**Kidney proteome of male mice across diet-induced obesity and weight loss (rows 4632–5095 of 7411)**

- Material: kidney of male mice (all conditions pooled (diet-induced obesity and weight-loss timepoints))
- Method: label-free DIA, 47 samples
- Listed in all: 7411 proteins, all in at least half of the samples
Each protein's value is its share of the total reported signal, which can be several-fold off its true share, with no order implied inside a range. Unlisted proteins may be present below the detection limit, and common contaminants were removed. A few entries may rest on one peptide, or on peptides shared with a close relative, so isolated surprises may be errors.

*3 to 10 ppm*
Gene name	Protein
Aagab	Alpha- and gamma-adaptin-binding protein p34
Abca8b	ABC-type organic anion transporter ABCA8B
Abhd2	Monoacylglycerol lipase ABHD2
Abhd4	(Lyso)-N-acylphosphatidylethanolamine lipase
Abhd5	1-acylglycerol-3-phosphate O-acyltransferase ABHD5
Abi2	Abl interactor 2
Abr	Active breakpoint cluster region-related protein
Adcy6	Adenylate cyclase type 6
Agpat5	1-acyl-sn-glycerol-3-phosphate acyltransferase epsilon
Akt2	RAC-beta serine/threonine-protein kinase
Alas1	5-aminolevulinate synthase, non-specific, mitochondrial
Alg13	UDP-N-acetylglucosamine transferase subunit ALG13
Alg3	Dol-P-Man:Man(5)GlcNAc(2)-PP-Dol alpha-1,3-mannosyltransferase
Alg9	Alpha-1,2-mannosyltransferase ALG9
Alox12	Polyunsaturated fatty acid lipoxygenase ALOX12
Anapc5	Anaphase-promoting complex subunit 5
Apc2	Adenomatous polyposis coli protein 2
Apoa2	Apolipoprotein A-II
Aqp2	Aquaporin-2
Aqp4	Aquaporin-4
Arap1	Arf-GAP with Rho-GAP domain, ANK repeat and PH domain-containing protein 1
Arfgap1	ADP-ribosylation factor GTPase-activating protein 1
Arg2	Arginase-2, mitochondrial
Arhgap27	Rho GTPase-activating protein 27
Arhgef10l	Rho guanine nucleotide exchange factor 10-like protein
Arhgef40	Rho guanine nucleotide exchange factor 40
Arih2	E3 ubiquitin-protein ligase ARIH2
Arl5a	ADP-ribosylation factor-like protein 5A
Armc8	Armadillo repeat-containing protein 8
Ascc1	Activating signal cointegrator 1 complex subunit 1
Ascc3	Activating signal cointegrator 1 complex subunit 3
Ash2l	Set1/Ash2 histone methyltransferase complex subunit ASH2
Astn1	Astrotactin-1
Atg16l1	Autophagy-related protein 16-1
Atg5	Autophagy protein 5
Atp2c1	Calcium-transporting ATPase type 2C member 1
Atp6ap2	Renin receptor
Atxn3	Ataxin-3
Atxn7l3b	Ataxin-7-like protein 3B
B3GNT2	N-acetyllactosaminide beta-1,3-N-acetylglucosaminyltransferase 2
Bag5	BAG family molecular chaperone regulator 5
Baiap2l1	BAR/IMD domain-containing adapter protein 2-like 1
Bnip3	BCL2/adenovirus E1B 19 kDa protein-interacting protein 3
Borcs5	BLOC-1-related complex subunit 5
Brd3	Bromodomain-containing protein 3
Brix1	Ribosome biogenesis protein BRX1 homolog
Btnl9	Butyrophilin-like protein 9
C1galt1c1	C1GALT1-specific chaperone 1
C1qb	Complement C1q subcomponent subunit B
C2cd2	C2 domain-containing protein 2
C4bpa	C4b-binding protein
C8b	Complement component C8 beta chain
Ca9	Carbonic anhydrase 9
Cabs1	Calcium-binding and spermatid-specific protein 1
Cacfd1	Calcium channel flower homolog
Casp9	Caspase-9
Cavin3	Caveolae-associated protein 3
Cbx5	Chromobox protein homolog 5
Ccdc91	Coiled-coil domain-containing protein 91
Cd5l	CD5 antigen-like
Cdh5	Cadherin-5
Cdk9	Cyclin-dependent kinase 9
Cdkn2c	Cyclin-dependent kinase 4 inhibitor C
Cenpk	Centromere protein K
Cggbp1	CGG triplet repeat-binding protein 1
Champ1	Chromosome alignment-maintaining phosphoprotein 1
Chd1	Chromodomain-helicase-DNA-binding protein 1
Chm	Rab proteins geranylgeranyltransferase component A 1
Chmp2b	Charged multivesicular body protein 2b
Chtf18	Chromosome transmission fidelity protein 18 homolog
Cideb	Lipid transferase CIDEB
Clcn7	H(+)/Cl(-) exchange transporter 7
Clcnka	Chloride channel protein ClC-Ka
Clic3	Chloride intracellular channel protein 3
Cln5	Bis(monoacylglycero)phosphate synthase CLN5
Clptm1l	Lipid scramblase CLPTM1L
Cmip	C-Maf-inducing protein
Cnpy3	Protein canopy homolog 3
Cnpy4	Protein canopy homolog 4
Cog2	Conserved oligomeric Golgi complex subunit 2
Cog3	Conserved oligomeric Golgi complex subunit 3
Cog4	Conserved oligomeric Golgi complex subunit 4
Cog6	Conserved oligomeric Golgi complex subunit 6
Col5a2	Collagen alpha-2(V) chain
Cox11	Cytochrome c oxidase assembly protein COX11, mitochondrial
Cox16	Cytochrome c oxidase assembly protein COX16 homolog, mitochondrial
Cpeb2	Cytoplasmic polyadenylation element-binding protein 2
Cpsf4	Cleavage and polyadenylation specificity factor subunit 4
Cradd	Death domain-containing protein CRADD
Crbn	Protein cereblon
Creld1	Protein disulfide isomerase Creld1
Ctr9	RNA polymerase-associated protein CTR9 homolog
Cwf19l1	CWF19-like protein 1
Cyp24a1	1,25-dihydroxyvitamin D(3) 24-hydroxylase, mitochondrial
Cyp4a14	Cytochrome P450 4A14
Cyria	CYFIP-related Rac1 interactor A
D2hgdh	D-2-hydroxyglutarate dehydrogenase, mitochondrial
Daam2	Disheveled-associated activator of morphogenesis 2
Ddx47	Probable ATP-dependent RNA helicase DDX47
Dhrs13	Dehydrogenase/reductase SDR family member 13
Dip2a	Disco-interacting protein 2 homolog A
Dmac2	Distal membrane-arm assembly complex protein 2
Dnaaf10	Dynein axonemal assembly factor 10
Dnajc21	DnaJ homolog subfamily C member 21
Dnm3	Dynamin-3
Dnmt3a	DNA (cytosine-5)-methyltransferase 3A
Dock5	Dedicator of cytokinesis protein 5
Dolpp1	Dolichyldiphosphatase 1
Dpf2	Zinc finger protein ubi-d4
Dpp9	Dipeptidyl peptidase 9
Dync2h1	Cytoplasmic dynein 2 heavy chain 1
Eef1akmt2	EEF1A lysine methyltransferase 2
Efnb1	Ephrin-B1
Eif1a	Eukaryotic translation initiation factor 1A
Elmo2	Engulfment and cell motility protein 2
Elovl1	Very long chain fatty acid elongase 1
Eme1	Structure-specific endonuclease subunit EME1
Emg1	Ribosomal RNA small subunit methyltransferase NEP1
Eml3	Echinoderm microtubule-associated protein-like 3
Engase	Cytosolic endo-beta-N-acetylglucosaminidase
Enpp2	Autotaxin
Epb42	Protein 4.2
Epm2aip1	EPM2A-interacting protein 1
Erbb2	Receptor tyrosine-protein kinase erbB-2
Erlec1	Endoplasmic reticulum lectin 1
Esrrg	Estrogen-related receptor gamma
Exoc6b	Exocyst complex component 6B
Exog	Nuclease EXOG, mitochondrial
Exosc10	Exosome complex component 10
Exosc4	Exosome complex component RRP41
Exosc7	Exosome complex exonuclease RRP42
Exosc9	Exosome complex component RRP45
F8a1	40-kDa huntingtin-associated protein
Fads1	Acyl-CoA (8-3)-desaturase
Fam3a	Protein FAM3A
Fam3c	Protein FAM3C
Fam91a1	Protein FAM91A1
Fbxo3	F-box only protein 3
Fhod1	FH1/FH2 domain-containing protein 1
Fndc3a	Fibronectin type-III domain-containing protein 3A
Fto	Alpha-ketoglutarate-dependent dioxygenase FTO
Gabpa	GA-binding protein alpha chain
Gcc2	GRIP and coiled-coil domain-containing protein 2
Gemin5	Gem-associated protein 5
Ggps1	Geranylgeranyl pyrophosphate synthase
Ghdc	GH3 domain-containing protein
Ghr	Growth hormone receptor
Gid8	Glucose-induced degradation protein 8 homolog
Gigyf2	GRB10-interacting GYF protein 2
Git2	ARF GTPase-activating protein GIT2
Gk5	Glycerol kinase 5
Gnb4	Guanine nucleotide-binding protein subunit beta-4
Gng2	Guanine nucleotide-binding protein G(I)/G(S)/G(O) subunit gamma-2
Golm2	Protein GOLM2
Gosr2	Golgi SNAP receptor complex member 2
Gphb5	Glycoprotein hormone beta-5
Gpr180	Integral membrane protein GPR180
Gpr89	Golgi pH regulator
Gpx6	Glutathione peroxidase 6
Grb10	Growth factor receptor-bound protein 10
Grcc10	Protein C10
Grhl2	Grainyhead-like protein 2 homolog
Grm1	Metabotropic glutamate receptor 1
Grn	Progranulin
Gsdmd	Gasdermin-D
Gtf2a1	Transcription initiation factor IIA subunit 1
Gtf2b	Transcription initiation factor IIB
Gtf2f2	General transcription factor IIF subunit 2
Gtf3c1	General transcription factor 3C polypeptide 1
Gtpbp4	GTP-binding protein 4
Gtpbp8	GTP-binding protein 8
Gulp1	PTB domain-containing engulfment adapter protein 1
Gvin1	Interferon-induced very large GTPase 1
H2-Q7	H-2 class I histocompatibility antigen, Q7 alpha chain
Hdc	Histidine decarboxylase
Heatr3	HEAT repeat-containing protein 3
Hhatl	Protein-cysteine N-palmitoyltransferase HHAT-like protein
Hikeshi	Protein Hikeshi
Hkdc1	Hexokinase HKDC1
Hycc1	Hyccin
Ido2	Indoleamine 2,3-dioxygenase 2
Ifi30	Gamma-interferon-inducible lysosomal thiol reductase
Ifitm3	Interferon-induced transmembrane protein 3
Ift81	Intraflagellar transport protein 81 homolog
Ighv1-62-3/Ighv1-72	Ig heavy chain V region 1-62-3
Iglc2	Ig lambda-2 chain C region
Ikbkb	Inhibitor of nuclear factor kappa-B kinase subunit beta
Inpp5k	Inositol polyphosphate 5-phosphatase K
Ints3	Integrator complex subunit 3
Ints7	Integrator complex subunit 7
Irf6	Interferon regulatory factor 6
Isy1	Pre-mRNA-splicing factor ISY1 homolog
Itga8	Integrin alpha-8
Itsn1	Intersectin-1
Iws1	Protein IWS1 homolog
Jak1	Tyrosine-protein kinase JAK1
Kat7	Histone acetyltransferase KAT7
Kct2	Keratinocyte-associated transmembrane protein 2
Kdm6a	Lysine-specific demethylase 6A
Khdrbs3	KH domain-containing, RNA-binding, signal transduction-associated protein 3
Kif12	Kinesin-like protein KIF12
Kif2a	Kinesin-like protein KIF2A
Kif5a	Kinesin heavy chain isoform 5A
Kifap3	Kinesin-associated protein 3
Kifbp	KIF-binding protein
Kpna4	Importin subunit alpha-3
Lama2	Laminin subunit alpha-2
Ldlrap1	Low density lipoprotein receptor adapter protein 1
Lgalsl	Galectin-related protein
Lgmn	Legumain
Lig3	DNA ligase 3
Lnpk	Endoplasmic reticulum junction formation protein lunapark
Lpin1	Phosphatidate phosphatase LPIN1
Lrch4	Leucine-rich repeat and calponin homology domain-containing protein 4
Lsr	Lipolysis-stimulated lipoprotein receptor
Luc7l	Putative RNA-binding protein Luc7-like 1
Lyar	Cell growth-regulating nucleolar protein
Lztr1	Leucine-zipper-like transcriptional regulator 1
Mad1l1	Mitotic spindle assembly checkpoint protein MAD1
Man2b2	Epididymis-specific alpha-mannosidase
Map3k5	Mitogen-activated protein kinase kinase kinase 5
Mb21d2	Nucleotidyltransferase MB21D2
Mcmbp	Mini-chromosome maintenance complex-binding protein
Mettl3	N(6)-adenosine-methyltransferase catalytic subunit METTL3
Mfap4	Microfibril-associated glycoprotein 4
Mfsd9	Major facilitator superfamily domain-containing protein 9
Miga2	Mitoguardin 2
Mindy2	Ubiquitin carboxyl-terminal hydrolase MINDY-2
Minpp1	Multiple inositol polyphosphate phosphatase 1
Mios	GATOR2 complex protein MIOS
Mlf2	Myeloid leukemia factor 2
Mob1b/Mob1a	MOB kinase activator 1B
Mrpl55	Large ribosomal subunit protein mL55
Msh2	DNA mismatch repair protein Msh2
Msmo1	Methylsterol monooxygenase 1
Msto1	Protein misato homolog 1
Mta3	Metastasis-associated protein MTA3
Mterf2	Transcription termination factor 2, mitochondrial
Mtfmt	Methionyl-tRNA formyltransferase, mitochondrial
Mtfr1	Mitochondrial fission regulator 1
Mto1	5-taurinomethyluridine-[tRNA] synthase subunit MTO1, mitochondrial
Myl3	Myosin light chain 3
Myo19	Unconventional myosin-XIX
Myo1f	Unconventional myosin-If
Myorg	Myogenesis-regulating glycosidase
Naa20	N-alpha-acetyltransferase 20
Naaa	N-acylethanolamine-hydrolyzing acid amidase
Nadk	NAD kinase
Nanp	N-acylneuraminate-9-phosphatase
Nat8f2	N-acetyltransferase family 8 member 2
Nck2	Cytoplasmic protein NCK2
Nckipsd	NCK-interacting protein with SH3 domain
Nectin3	Nectin-3
Nelfcd	Negative elongation factor D
Nhp2	H/ACA ribonucleoprotein complex subunit 2
Nmt2	Glycylpeptide N-tetradecanoyltransferase 2
Nol6	Nucleolar protein 6
Nol9	Polynucleotide 5'-hydroxyl-kinase NOL9
Nolc1	Nucleolar and coiled-body phosphoprotein 1
Nop2	28S rRNA (cytosine-C(5))-methyltransferase
Npc1	NPC intracellular cholesterol transporter 1
Nr2f2	COUP transcription factor 2
Nrbp1	Nuclear receptor-binding protein
Nrp1	Neuropilin-1
Nt5c3b	7-methylguanosine phosphate-specific 5'-nucleotidase
Nudcd1	NudC domain-containing protein 1
Nudt10/Nudt11	Diphosphoinositol polyphosphate phosphohydrolase 3-alpha
Nup160	Nuclear pore complex protein Nup160
Nup43	Nucleoporin Nup43
Nup50	Nuclear pore complex protein Nup50
Ocln	Occludin
Odr4	Protein odr-4 homolog
Ostc	Oligosaccharyltransferase complex subunit OSTC
Otud6b	Deubiquitinase OTUD6B
Otulin	Ubiquitin thioesterase otulin
Oxld1	Oxidoreductase-like domain-containing protein 1
P01648	Ig kappa chain V-V region HP 91A3
P01680	Ig kappa chain V-IV region S107B
P3h2	Prolyl 3-hydroxylase 2
Paf1	RNA polymerase II-associated factor 1 homolog
Pard3b	Partitioning defective 3 homolog B
Parp12	Protein mono-ADP-ribosyltransferase PARP12
Pbdc1	Protein PBDC1
Pbx1	Pre-B-cell leukemia transcription factor 1
Pdlim3	PDZ and LIM domain protein 3
Pdp1	[Pyruvate dehydrogenase [acetyl-transferring]]-phosphatase 1, mitochondrial
Pdpk1	3-phosphoinositide-dependent protein kinase 1
Pex2	Peroxisome biogenesis factor 2
Pex3	Peroxisomal biogenesis factor 3
Pex7	Peroxisomal targeting signal 2 receptor
Pgam5	Serine/threonine-protein phosphatase PGAM5, mitochondrial
Pigb	GPI alpha-1,2-mannosyltransferase 3
Pigt	GPI-anchor transamidase component PIGT
Pik3ca	Phosphatidylinositol 4,5-bisphosphate 3-kinase catalytic subunit alpha isoform
Pip4k2b	Phosphatidylinositol 5-phosphate 4-kinase type-2 beta
Pip4p2	Type 2 phosphatidylinositol 4,5-bisphosphate 4-phosphatase
Pithd1	PITH domain-containing protein 1
Plb1	Phospholipase B1, membrane-associated
Plbd1	Phospholipase B-like 1
Plcl1	Inactive phospholipase C-like protein 1
Polr1c	DNA-directed RNA polymerases I and III subunit RPAC1
Polr2g	DNA-directed RNA polymerase II subunit RPB7
Polr2i	DNA-directed RNA polymerase II subunit RPB9
Polr2j	DNA-directed RNA polymerase II subunit RPB11
Polr2l	DNA-directed RNA polymerases I, II, and III subunit RPABC5
Pomgnt2	Protein O-linked-mannose beta-1,4-N-acetylglucosaminyltransferase 2
Ppp1r12b	Protein phosphatase 1 regulatory subunit 12B
Ppp1r18	Phostensin
Ppwd1	Peptidylprolyl isomerase domain and WD repeat-containing protein 1
Prg2	Bone marrow proteoglycan
Prkci	Protein kinase C iota type
Prkra	Interferon-inducible double-stranded RNA-dependent protein kinase activator A
Ptger3	Prostaglandin E2 receptor EP3 subtype
Ptpn13	Tyrosine-protein phosphatase non-receptor type 13
Ptpn14	Tyrosine-protein phosphatase non-receptor type 14
Ptrhd1	Putative peptidyl-tRNA hydrolase PTRHD1
Pus7	Pseudouridylate synthase 7 homolog
Q3U6N9	UPF0488 protein C8orf33 homolog
Q91WE4	UPF0729 protein C18orf32 homolog
Qtrt1	Queuine tRNA-ribosyltransferase catalytic subunit 1
Rab20	Ras-related protein Rab-20
Rab33a	Ras-related protein Rab-33A
Rab3d	Ras-related protein Rab-3D
Rab3gap1	Rab3 GTPase-activating protein catalytic subunit
Rab5if	GEL complex subunit OPTI
Ralgapa2	Ral GTPase-activating protein subunit alpha-2
Rap2b	Ras-related protein Rap-2b
Rbm15	RNA-binding protein 15
Rbm17	Splicing factor 45
Rbm42	RNA-binding protein 42
Reps1	RalBP1-associated Eps domain-containing protein 1
Retnla	Resistin-like alpha
Retreg2	Reticulophagy regulator 2
Rft1	Man(5)GlcNAc(2)-PP-dolichol translocation protein RFT1
Rfx1	MHC class II regulatory factor RFX1
Rmc1	Regulator of MON1-CCZ1 complex
Rmdn2	Regulator of microtubule dynamics protein 2
Rnaseh2c	Ribonuclease H2 subunit C
Rnf121	E3 ubiquitin ligase Rnf121
Rnf123	E3 ubiquitin-protein ligase RNF123
Rnf213	E3 ubiquitin-protein ligase RNF213
Rnf214	RING finger protein 214
Rpa3	Replication protein A 14 kDa subunit
Rpusd3	Mitochondrial mRNA pseudouridine synthase Rpusd3
Rpusd4	Pseudouridylate synthase RPUSD4, mitochondrial
Rragd	Ras-related GTP-binding protein D
Rrm2b	Ribonucleoside-diphosphate reductase subunit M2 B
Rsrc2	Arginine/serine-rich coiled-coil protein 2
Rusf1	RUS family member 1
Rxra	Retinoic acid receptor RXR-alpha
S100a16	Protein S100-A16
Sbf1	Myotubularin-related protein 5
Scfd2	Sec1 family domain-containing protein 2
Sec11c	Signal peptidase complex catalytic subunit SEC11C
Selenok	Selenoprotein K
Selenos	Selenoprotein S
Serpinb8	Serpin B8
Serpine2	Glia-derived nexin
Sh2d4a	SH2 domain-containing protein 4A
Sh3bp1	SH3 domain-binding protein 1
Sh3gl2	Endophilin-A1
Shoc2	Leucine-rich repeat protein SHOC-2
Shroom4	Protein Shroom4
Shtn1	Shootin-1
Sipa1l1	Signal-induced proliferation-associated 1-like protein 1
Slc11a2	Natural resistance-associated macrophage protein 2
Slc16a12	Monocarboxylate transporter 12
Slc16a13	Monocarboxylate transporter 13
Slc26a4	Pendrin
Slc35a1	CMP-sialic acid transporter
Slc35b4	Nucleotide sugar transporter SLC35B4
Slc35f6	Solute carrier family 35 member F6
Slc46a1	Proton-coupled folate transporter
Slc52a2	Solute carrier family 52, riboflavin transporter, member 2
Smarca4	SWI/SNF-related matrix-associated actin-dependent regulator of chromatin subfamily A member 4
Smarcd3	SWI/SNF-related matrix-associated actin-dependent regulator of chromatin subfamily D member 3
Smchd1	Structural maintenance of chromosomes flexible hinge domain-containing protein 1
Smim7	Small integral membrane protein 7
Smndc1	Survival of motor neuron-related-splicing factor 30
Smtn	Smoothelin
Smug1	Single-strand selective monofunctional uracil DNA glycosylase
Snx13	Sorting nexin-13
Snx15	Sorting nexin-15
Spa17	Sperm surface protein Sp17
Sptb	Spectrin beta chain, erythrocytic
Srgap2	SLIT-ROBO Rho GTPase-activating protein 2
St3gal6	Type 2 lactosamine alpha-2,3-sialyltransferase
St8sia5	Alpha-2,8-sialyltransferase 8E
Stard7	StAR-related lipid transfer protein 7, mitochondrial
Stat5b	Signal transducer and activator of transcription 5B
Steap2	Metalloreductase STEAP2
Stradb	STE20-related kinase adapter protein beta
Strn4	Striatin-4
Stxbp5	Syntaxin-binding protein 5
Svip	Small VCP/p97-interacting protein
Synpo2	Synaptopodin-2
Synrg	Synergin gamma
Syvn1	E3 ubiquitin-protein ligase synoviolin
Tacc2	Transforming acidic coiled-coil-containing protein 2
Tap2	Antigen peptide transporter 2
Tapbpl	Tapasin-related protein
Tbc1d10b	TBC1 domain family member 10B
Tbc1d23	TBC1 domain family member 23
Tbk1	Serine/threonine-protein kinase TBK1
Tex14	Inactive serine/threonine-protein kinase TEX14
Tex261	Protein TEX261
Tfcp2l1	Transcription factor CP2-like protein 1
Thsd7a	Thrombospondin type-1 domain-containing protein 7A
Tle5	TLE family member 5
Tm4sf1	Transmembrane 4 L6 family member 1
Tmco3	Transmembrane and coiled-coil domain-containing protein 3
Tmco5b	Transmembrane and coiled-coil domain-containing protein 5B
Tmem168	Transmembrane protein 168
Tmem242	Transmembrane protein 242
Tmem245	Transmembrane protein 245
Tmem63b	Mechanosensitive cation channel TMEM63B
Tmem87b	Transmembrane protein 87B
Toe1	Target of EGR1 protein 1
Top3b	DNA topoisomerase 3-beta-1
Tp53bp2	Apoptosis-stimulating of p53 protein 2
Tpd52l1	Tumor protein D53
Tppp3	Tubulin polymerization-promoting protein family member 3
Trim3	Tripartite motif-containing protein 3
Trim56	E3 ubiquitin-protein ligase TRIM56
Trir	Telomerase RNA component interacting RNase
Tsc2	Tuberin
Tstd3	Thiosulfate sulfurtransferase/rhodanese-like domain-containing protein 3
Tusc2	Tumor suppressor candidate 2
Tut4	Terminal uridylyltransferase 4
Txnl4a	Thioredoxin-like protein 4A
Ubap2	Ubiquitin-associated protein 2
Ube2e2	Ubiquitin-conjugating enzyme E2 E2
Ube2g1	Ubiquitin-conjugating enzyme E2 G1
Ube2q1	Ubiquitin-conjugating enzyme E2 Q1
Ube4b	Ubiquitin conjugation factor E4 B
Uckl1	Uridine-cytidine kinase-like 1
Ugt2a3	UDP-glucuronosyltransferase 2A3
Uprt	Uracil phosphoribosyltransferase homolog
Uqcc4	Ubiquinol-cytochrome c reductase complex assembly factor 4
Usp19	Ubiquitin carboxyl-terminal hydrolase 19
Vav2	Guanine nucleotide exchange factor VAV2
Vcam1	Vascular cell adhesion protein 1
Vdr	Vitamin D3 receptor
Vma22	Vacuolar ATPase assembly protein VMA22
Vps13c	Intermembrane lipid transfer protein VPS13C
Vps41	Vacuolar protein sorting-associated protein 41 homolog
Wdr18	WD repeat-containing protein 18
Wdr44	WD repeat-containing protein 44
Wdr45	WD repeat domain phosphoinositide-interacting protein 4
Wdr45b	WD repeat domain phosphoinositide-interacting protein 3
Wwox	WW domain-containing oxidoreductase
Yap1	Transcriptional coactivator YAP1
Yrdc	Threonylcarbamoyl-AMP synthase
Ythdc1	YTH domain-containing protein 1
Zc3h11a	Zinc finger CCCH domain-containing protein 11A
Zc3hav1	Zinc finger CCCH-type antiviral protein 1
Zc3hc1	Zinc finger C3HC-type protein 1
Zdhhc5	Palmitoyltransferase ZDHHC5
Zfand6	AN1-type zinc finger protein 6
Zfyve1	Zinc finger FYVE domain-containing protein 1
Znf638	Zinc finger protein 638
Znrd2	Protein ZNRD2
Zswim7	Zinc finger SWIM domain-containing protein 7
Zzef1	Zinc finger ZZ-type and EF-hand domain-containing protein 1